**Myocilin (MYOC), Macaca mulatta**

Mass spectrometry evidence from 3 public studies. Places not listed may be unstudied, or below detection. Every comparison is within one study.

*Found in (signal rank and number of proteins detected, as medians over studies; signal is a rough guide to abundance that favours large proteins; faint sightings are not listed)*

aqueous humor  rank 57 of 170 (1 study)
cerebrospinal fluid  rank 270 of 750 (1 study)
femoral vein  rank 1600 of 3300 (1 study)

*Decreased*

aqueous humor of rhesus macaques with porcine corneal xenografts | rejection ongoing vs surviving non-rejected graft | 4x (n=5)
aqueous humor of rhesus macaques with porcine corneal xenografts | graft rejection vs surviving non-rejected graft | 5.6x (n=5)